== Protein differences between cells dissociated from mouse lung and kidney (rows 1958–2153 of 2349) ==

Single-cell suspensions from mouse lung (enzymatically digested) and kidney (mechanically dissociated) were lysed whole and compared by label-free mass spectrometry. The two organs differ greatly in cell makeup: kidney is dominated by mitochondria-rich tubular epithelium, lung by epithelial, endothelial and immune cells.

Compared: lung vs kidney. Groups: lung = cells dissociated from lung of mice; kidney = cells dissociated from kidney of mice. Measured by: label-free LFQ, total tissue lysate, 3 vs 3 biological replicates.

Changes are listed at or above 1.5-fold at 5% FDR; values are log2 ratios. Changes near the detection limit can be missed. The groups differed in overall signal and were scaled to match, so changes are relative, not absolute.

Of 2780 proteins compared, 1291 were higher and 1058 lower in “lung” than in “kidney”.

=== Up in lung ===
  Sdf2l1 (Stromal cell-derived factor 2-like protein 1) [Q9ESP1] | +1.1, 3/3 agree
  Sgta (Small glutamine-rich tetratricopeptide repeat-containing protein alpha) [Q8BJU0] | +1.1, 3/3 agree
  Rps9 (Small ribosomal subunit protein uS4) [Q6ZWN5] | +1.1, 3/3 agree
  Psmd11 (26S proteasome non-ATPase regulatory subunit 11) [Q8BG32] | +1.1, 3/3 agree
  Tubb4b (Tubulin beta-4B chain) [P68372] | +1.1, 3/3 agree
  Epb41l5 (Band 4.1-like protein 5) [Q8BGS1] | +1.1, 3/3 agree
  Kpnb1 (Importin subunit beta-1) [P70168] | +1.1, 3/3 agree
  Psmd3 (26S proteasome non-ATPase regulatory subunit 3) [P14685] | +1.1, 3/3 agree
  Rpl4 (Large ribosomal subunit protein uL4) [Q9D8E6] | +1.1, 3/3 agree
  Rplp0 (Large ribosomal subunit protein uL10) [P14869] | +1.1, 3/3 agree
  Rack1 (Small ribosomal subunit protein RACK1) [P68040] | +1.1, 3/3 agree
  Farsb (Phenylalanine--tRNA ligase beta subunit) [Q9WUA2] | +1.1, 3/3 agree
  Rps16 (Small ribosomal subunit protein uS9) [P14131] | +1.1, 3/3 agree
  Arf6 (ADP-ribosylation factor 6) [P62331] | +1.1, 3/3 agree
  Eef1a1 (Elongation factor 1-alpha 1) [P10126] | +1.1, 3/3 agree
  Stt3a (Dolichyl-diphosphooligosaccharide--protein glycosyltransferase subunit STT3A) [P46978] | +1.1, 3/3 agree
  Spcs2 (Signal peptidase complex subunit 2) [Q9CYN2] | +1.1, 3/3 agree
  Actn4 (Alpha-actinin-4) [P57780] | +1.1, 3/3 agree
  Pdlim5 (PDZ and LIM domain protein 5) [Q8CI51] | +1.1, 3/3 agree
  Dync1i2 (Cytoplasmic dynein 1 intermediate chain 2) [O88487] | +1.1, 3/3 agree
  Psmd13 (26S proteasome non-ATPase regulatory subunit 13) [Q9WVJ2] | +1.1, 3/3 agree
  Pdia4 (Protein disulfide-isomerase A4) [P08003] | +1.1, 3/3 agree
  Hspa8 (Heat shock cognate 71 kDa protein) [P63017] | +1.0, 3/3 agree
  Bcap31 (B-cell receptor-associated protein 31) [Q61335] | +1.0, 3/3 agree
  Tmem30a (Cell cycle control protein 50A) [Q8VEK0] | +1.0, 3/3 agree
  Nsfl1c (NSFL1 cofactor p47) [Q9CZ44] | +1.0, 3/3 agree
  Nme2 (Nucleoside diphosphate kinase B) [Q01768] | +1.0, 3/3 agree
  Pdia6 (Protein disulfide-isomerase A6) [Q922R8] | +1.0, 3/3 agree
  Pdia3 (Protein disulfide-isomerase A3) [P27773] | +1.0, 3/3 agree
  Ptges3 (Prostaglandin E synthase 3) [Q9R0Q7] | +1.0, 3/3 agree
  Dynlrb1 (Dynein light chain roadblock-type 1) [P62627] | +1.0, 3/3 agree
  Get3 (ATPase GET3) [O54984] | +1.0, 3/3 agree
  Hsp90ab1 (Heat shock protein HSP 90-beta) [P11499] | +1.0, 3/3 agree
  Eif4e (Eukaryotic translation initiation factor 4E) [P63073] | +1.0, 3/3 agree
  Eef1d (Elongation factor 1-delta) [P57776] | +1.0, 3/3 agree
  Copb2 (Coatomer subunit beta') [O55029] | +1.0, 3/3 agree
  Atrx (Transcriptional regulator ATRX) [Q61687] | +1.0, 2/2 agree
  Gnai2 (Guanine nucleotide-binding protein G(i) subunit alpha-2) [P08752] | +1.0, 3/3 agree
  Psmd7 (26S proteasome non-ATPase regulatory subunit 7) [P26516] | +1.0, 3/3 agree
  Eif4g1 (Eukaryotic translation initiation factor 4 gamma 1) [Q6NZJ6] | +1.0, 3/3 agree
  Ipo5 (Importin-5) [Q8BKC5] | +1.0, 3/3 agree
  Hnrnpab (Heterogeneous nuclear ribonucleoprotein A/B) [Q99020] | +1.0, 3/3 agree
  Ppp1ca (Serine/threonine-protein phosphatase PP1-alpha catalytic subunit) [P62137] | +1.0, 3/3 agree
  Ppp1cb (Serine/threonine-protein phosphatase PP1-beta catalytic subunit) [P62141] | +1.0, 3/3 agree
  Cpm (Carboxypeptidase M) [Q80V42] | +1.0, 3/3 agree
  Nsun2 (RNA cytosine C(5)-methyltransferase NSUN2) [Q1HFZ0] | +1.0, 3/3 agree
  Gnas/Gnal (Guanine nucleotide-binding protein G(s) subunit alpha isoforms XLas) [Q6R0H7] | +1.0, 3/3 agree
  Clta (Clathrin light chain A) [O08585] | +1.0, 3/3 agree
  Ctps2 (CTP synthase 2) [P70303] | +1.0, 3/3 agree
  Bola2 (BolA-like protein 2) [Q8BGS2] | +1.0, 3/3 agree
  Bag1 (BAG family molecular chaperone regulator 1) [Q60739] | +0.9, 3/3 agree
  Fabp4 (Fatty acid-binding protein, adipocyte) [P04117] | +0.9, 3/3 agree
  Tmed10 (Transmembrane emp24 domain-containing protein 10) [Q9D1D4] | +0.9, 3/3 agree
  Uba1 (Ubiquitin-like modifier-activating enzyme 1) [Q02053] | +0.9, 3/3 agree
  Hspa4 (Heat shock 70 kDa protein 4) [Q61316] | +0.9, 3/3 agree
  Cops4 (COP9 signalosome complex subunit 4) [O88544] | +0.9, 3/3 agree
  Dnaja2 (DnaJ homolog subfamily A member 2) [Q9QYJ0] | +0.9, 3/3 agree
  Rps13 (Small ribosomal subunit protein uS15) [P62301] | +0.9, 3/3 agree
  Hsp90aa1 (Heat shock protein HSP 90-alpha) [P07901] | +0.9, 3/3 agree
  Rps26 (Small ribosomal subunit protein eS26) [P62855] | +0.9, 3/3 agree
  Lamtor1 (Ragulator complex protein LAMTOR1) [Q9CQ22] | +0.9, 3/3 agree
  Tsn (Translin) [Q62348] | +0.9, 3/3 agree
  Rps12 (Small ribosomal subunit protein eS12) [P63323] | +0.9, 3/3 agree
  Rpl22 (Large ribosomal subunit protein eL22) [P67984] | +0.9, 3/3 agree
  Usp5 (Ubiquitin carboxyl-terminal hydrolase 5) [P56399] | +0.9, 3/3 agree

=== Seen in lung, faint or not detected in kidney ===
  Abraxas2 (BRISC complex subunit Abraxas 2) [Q3TCJ1] | 3/3 replicates
  Thumpd1 (THUMP domain-containing protein 1) [Q99J36] | 3/3 replicates
  Sec11c (Signal peptidase complex catalytic subunit SEC11C) [Q9D8V7] | 3/3 replicates
  Eps15l1 (Epidermal growth factor receptor substrate 15-like 1) [Q60902] | 3/3 replicates
  Csnk2b (Casein kinase II subunit beta) [P67871] | 3/3 replicates
  Fbln5 (Fibulin-5) [Q9WVH9] | 3/3 replicates
  Cavin3 (Caveolae-associated protein 3) [Q91VJ2] | 3/3 replicates
  Tprg1l (Tumor protein p63-regulated gene 1-like protein) [Q9DBS2] | 3/3 replicates
  Arhgef6 (Rho guanine nucleotide exchange factor 6) [Q8K4I3] | 3/3 replicates
  Atg7 (Ubiquitin-like modifier-activating enzyme ATG7) [Q9D906] | 3/3 replicates
  Flrt3 (Leucine-rich repeat transmembrane protein FLRT3) [Q8BGT1] | 3/3 replicates
  Siae (Sialate O-acetylesterase) [P70665] | 3/3 replicates
  Dync1li1 (Cytoplasmic dynein 1 light intermediate chain 1) [Q8R1Q8] | 3/3 replicates
  Serpine2 (Glia-derived nexin) [Q07235] | 3/3 replicates
  Myh10 (Myosin-10) [Q61879] | 3/3 replicates
  Ppm1g (Protein phosphatase 1G) [Q61074] | 3/3 replicates
  Dnajc7 (DnaJ homolog subfamily C member 7) [Q9QYI3] | 3/3 replicates
  Ppp1r11 (E3 ubiquitin-protein ligase PPP1R11) [Q8K1L5] | 3/3 replicates
  Magoh/Magohb (Protein mago nashi homolog) [P61327] | 3/3 replicates
  Rnf114 (E3 ubiquitin-protein ligase RNF114) [Q9ET26] | 3/3 replicates
  Akap12 (A-kinase anchor protein 12) [Q9WTQ5] | 3/3 replicates
  Adgrl2 (Adhesion G protein-coupled receptor L2) [Q8JZZ7] | 3/3 replicates
  Aip (AH receptor-interacting protein) [O08915] | 3/3 replicates
  Prorsd1 (Prolyl-tRNA synthetase associated domain-containing protein 1) [Q9D820] | 3/3 replicates
  Hdac1 (Histone deacetylase 1) [O09106] | 3/3 replicates
  Mcm4 (DNA replication licensing factor MCM4) [P49717] | 3/3 replicates
  Mdp1 (Magnesium-dependent phosphatase 1) [Q9D967] | 3/3 replicates
  Ube2h (Ubiquitin-conjugating enzyme E2 H) [P62257] | 3/3 replicates
  Vma22 (Vacuolar ATPase assembly protein VMA22) [Q8VE99] | 3/3 replicates
  Plxna4 (Plexin-A4) [Q80UG2] | 3/3 replicates
  Igkc (Immunoglobulin kappa constant) [P01837] | 3/3 replicates
  Elapor1 (Endosome/lysosome-associated apoptosis and autophagy regulator 1) [A2AFS3] | 3/3 replicates
  Tubb6 (Tubulin beta-6 chain) [Q922F4] | 3/3 replicates
  Grk2 (Beta-adrenergic receptor kinase 1) [Q99MK8] | 3/3 replicates
  Prrc1 (Protein PRRC1) [Q3UPH1] | 3/3 replicates
  Mmp9 (Matrix metalloproteinase-9) [P41245] | 3/3 replicates
  Ubxn4 (UBX domain-containing protein 4) [Q8VCH8] | 3/3 replicates
  Pfdn6 (Prefoldin subunit 6) [Q03958] | 3/3 replicates
  Arap1 (Arf-GAP with Rho-GAP domain, ANK repeat and PH domain-containing protein 1) [Q4LDD4] | 3/3 replicates
  Pdap1 (28 kDa heat- and acid-stable phosphoprotein) [Q3UHX2] | 3/3 replicates
  Kit (Mast/stem cell growth factor receptor Kit) [P05532] | 3/3 replicates
  Slc6a4 (Sodium-dependent serotonin transporter) [Q60857] | 3/3 replicates
  Icmt (Protein-S-isoprenylcysteine O-methyltransferase) [Q9EQK7] | 3/3 replicates
  Pbdc1 (Protein PBDC1) [Q9D0B6] | 3/3 replicates
  Pzp (Pregnancy zone protein) [Q61838] | 3/3 replicates
  Stat6 (Signal transducer and transcription activator 6) [P52633] | 3/3 replicates
  Akt1 (RAC-alpha serine/threonine-protein kinase) [P31750] | 3/3 replicates
  Sar1b (Small COPII coat GTPase SAR1B) [Q9CQC9] | 3/3 replicates
  Adipoq (Adiponectin) [Q60994] | 3/3 replicates
  Bpifa1 (BPI fold-containing family A member 1) [P97361] | 3/3 replicates
  Polr2b (DNA-directed RNA polymerase II subunit RPB2) [Q8CFI7] | 3/3 replicates
  Plod3 (Multifunctional procollagen lysine hydroxylase and glycosyltransferase LH3) [Q9R0E1] | 3/3 replicates
  Map2k4 (Dual specificity mitogen-activated protein kinase kinase 4) [P47809] | 3/3 replicates
  Fgr (Tyrosine-protein kinase Fgr) [P14234] | 3/3 replicates
  Kpna4 (Importin subunit alpha-3) [O35343] | 3/3 replicates
  Pofut2 (GDP-fucose protein O-fucosyltransferase 2) [Q8VHI3] | 3/3 replicates
  Ado (2-aminoethanethiol dioxygenase) [Q6PDY2] | 3/3 replicates
  Was (Actin nucleation-promoting factor WAS) [P70315] | 3/3 replicates
  Dock8 (Dedicator of cytokinesis protein 8) [Q8C147] | 3/3 replicates
  Sh3bgrl2 (SH3 domain-binding glutamic acid-rich-like protein 2) [Q8BG73] | 3/3 replicates
  P06330 (Ig heavy chain V region AC38 205.12) | 3/3 replicates
  Lum (Lumican) [P51885] | 3/3 replicates
  Zc3hav1 (Zinc finger CCCH-type antiviral protein 1) [Q3UPF5] | 3/3 replicates
  RTRAF (RNA transcription, translation and transport factor protein) [Q9CQE8] | 3/3 replicates
  Mycbp (c-Myc-binding protein) [Q9EQS3] | 3/3 replicates
  Ppp1r12a (Protein phosphatase 1 regulatory subunit 12A) [Q9DBR7] | 3/3 replicates

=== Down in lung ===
  Mmab (Corrinoid adenosyltransferase MMAB) [Q9D273] | -1.2, 3/3 agree
  Mrps16 (Small ribosomal subunit protein bS16m) [Q9CPX7] | -1.2, 3/3 agree
  Ndufv3 (NADH dehydrogenase [ubiquinone] flavoprotein 3, mitochondrial) [Q8BK30] | -1.2, 3/3 agree
  Nt5c2 (Cytosolic purine 5'-nucleotidase) [Q3V1L4] | -1.2, 3/3 agree
  Erlin2 (Erlin-2) [Q8BFZ9] | -1.2, 3/3 agree
  Iba57 (Iron-sulfur cluster assembly factor IBA57, mitochondrial) [Q8CAK1] | -1.2, 3/3 agree
  Suclg1 (Succinate--CoA ligase [ADP/GDP-forming] subunit alpha, mitochondrial) [Q9WUM5] | -1.2, 3/3 agree
  Nherf1 (Na(+)/H(+) exchange regulatory cofactor NHE-RF1) [P70441] | -1.2, 3/3 agree
  Atp5mf (ATP synthase F(0) complex subunit f, mitochondrial) [P56135] | -1.2, 3/3 agree
  Mrpl30 (Large ribosomal subunit protein uL30m) [Q9D7N6] | -1.2, 3/3 agree
  Sdr39u1 (Epimerase family protein SDR39U1) [Q5M8N4] | -1.2, 3/3 agree
  Rdh14 (Retinol dehydrogenase 14) [Q9ERI6] | -1.2, 3/3 agree
  Nudt2 (Bis(5'-nucleosyl)-tetraphosphatase [asymmetrical]) [P56380] | -1.2, 3/3 agree
  Stt3b (Dolichyl-diphosphooligosaccharide--protein glycosyltransferase subunit STT3B) [Q3TDQ1] | -1.2, 3/3 agree
  Fars2 (Phenylalanine--tRNA ligase, mitochondrial) [Q99M01] | -1.2, 3/3 agree
  Eci1 (Enoyl-CoA delta isomerase 1, mitochondrial) [P42125] | -1.1, 3/3 agree
  Tufm (Elongation factor Tu, mitochondrial) [Q8BFR5] | -1.1, 3/3 agree
  Fdx1 (Adrenodoxin, mitochondrial) [P46656] | -1.1, 3/3 agree
  Clpx (ATP-dependent clpX-like chaperone, mitochondrial) [Q9JHS4] | -1.1, 3/3 agree
  Mix23 (Protein MIX23) [Q8R3Q6] | -1.1, 3/3 agree
  Abhd10 (Palmitoyl-protein thioesterase ABHD10, mitochondrial) [Q6PE15] | -1.1, 3/3 agree
  Mrpl24 (Large ribosomal subunit protein uL24m) [Q9CQ06] | -1.1, 3/3 agree
  Pls3 (Plastin-3) [Q99K51] | -1.1, 3/3 agree
  Hsd17b4 (Peroxisomal multifunctional enzyme type 2) [P51660] | -1.1, 3/3 agree
  Selenbp1/Selenbp2 (Methanethiol oxidase) [P17563] | -1.1, 3/3 agree
  Ppif (Peptidyl-prolyl cis-trans isomerase F, mitochondrial) [Q99KR7] | -1.1, 3/3 agree
  Ndufab1 (Acyl carrier protein, mitochondrial) [Q9CR21] | -1.1, 3/3 agree
  Abcb1a (ATP-dependent translocase ABCB1) [P21447] | -1.1, 3/3 agree
  Rab35 (Ras-related protein Rab-35) [Q6PHN9] | -1.1, 3/3 agree
  Tmem11 (Transmembrane protein 11, mitochondrial) [Q8BK08] | -1.1, 3/3 agree
  Iqgap2 (Ras GTPase-activating-like protein IQGAP2) [Q3UQ44] | -1.1, 3/3 agree
  Fkbp8 (Peptidyl-prolyl cis-trans isomerase FKBP8) [O35465] | -1.1, 3/3 agree
  Snx4 (Sorting nexin-4) [Q91YJ2] | -1.1, 3/3 agree
  Atp11a (Phospholipid-transporting ATPase IH) [P98197] | -1.1, 3/3 agree
  Arl1 (ADP-ribosylation factor-like protein 1) [P61211] | -1.1, 3/3 agree
  Slc25a40 (Mitochondrial glutathione transporter SLC25A40) [Q8BGP6] | -1.1, 2/2 agree
  Pals2 (Protein PALS2) [Q9JLB0] | -1.1, 2/2 agree
  Mrpl22 (Large ribosomal subunit protein uL22m) [Q8BU88] | -1.1, 3/3 agree
  Acadl (Long-chain specific acyl-CoA dehydrogenase, mitochondrial) [P51174] | -1.1, 3/3 agree
  Yes1 (Tyrosine-protein kinase Yes) [Q04736] | -1.1, 3/3 agree
  Pgm3 (Phosphoacetylglucosamine mutase) [Q9CYR6] | -1.0, 2/2 agree
  Mrpl50 (Large ribosomal subunit protein mL50) [Q8VDT9] | -1.0, 3/3 agree
  Timm9 (Mitochondrial import inner membrane translocase subunit Tim9) [Q9WV98] | -1.0, 3/3 agree
  Prxl2a (Peroxiredoxin-like 2A) [Q9CYH2] | -1.0, 3/3 agree
  Dpep1 (Dipeptidase 1) [P31428] | -1.0, 3/3 agree
  Oat (Ornithine aminotransferase, mitochondrial) [P29758] | -1.0, 3/3 agree
  Gpd1l (Glycerol-3-phosphate dehydrogenase 1-like protein) [Q3ULJ0] | -1.0, 3/3 agree
  Cand1 (Cullin-associated NEDD8-dissociated protein 1) [Q6ZQ38] | -1.0, 3/3 agree
  Igfbp7 (Insulin-like growth factor-binding protein 7) [Q61581] | -1.0, 3/3 agree
  Preb (Guanine nucleotide-exchange factor SEC12) [Q9WUQ2] | -1.0, 3/3 agree
  Ppa1 (Inorganic pyrophosphatase) [Q9D819] | -1.0, 3/3 agree
  Hspe1 (10 kDa heat shock protein, mitochondrial) [Q64433] | -1.0, 3/3 agree
  Hint3 (Adenosine 5'-monophosphoramidase HINT3) [Q9CPS6] | -1.0, 3/3 agree
  Fmo1 (Flavin-containing monooxygenase 1) [P50285] | -1.0, 3/3 agree
  Eif4a2 (Eukaryotic initiation factor 4A-II) [P10630] | -1.0, 3/3 agree
  Tpr (Nucleoprotein TPR) [F6ZDS4] | -1.0, 3/3 agree
  Akr1c13 (Aldo-keto reductase family 1 member C13) [Q8VC28] | -0.9, 3/3 agree
  Hdhd2 (Haloacid dehalogenase-like hydrolase domain-containing protein 2) [Q3UGR5] | -0.9, 3/3 agree
  Dld (Dihydrolipoyl dehydrogenase, mitochondrial) [O08749] | -0.9, 3/3 agree
  Hebp1 (Heme-binding protein 1) [Q9R257] | -0.9, 3/3 agree
  Ndufaf3 (NADH dehydrogenase [ubiquinone] 1 alpha subcomplex assembly factor 3) [Q9JKL4] | -0.9, 3/3 agree
  Urod (Uroporphyrinogen decarboxylase) [P70697] | -0.9, 3/3 agree
  Ppox (Protoporphyrinogen oxidase) [P51175] | -0.9, 3/3 agree
  Qdpr (Dihydropteridine reductase) [Q8BVI4] | -0.9, 3/3 agree
  Atp6ap1 (V-type proton ATPase subunit S1) [Q9R1Q9] | -0.9, 3/3 agree